# Oryza sativa Os05g0463600 protein (Os05g0463600)

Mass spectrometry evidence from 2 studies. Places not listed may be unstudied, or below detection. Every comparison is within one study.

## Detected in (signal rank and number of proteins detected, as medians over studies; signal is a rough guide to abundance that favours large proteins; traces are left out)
• shoot | #1800 of 4300 (1 study)
• shoot (Oryza sativa with Rhizoctonia solani) | #1800 of 4300 (1 study)
• seedling | #1900 of 4200 (1 study)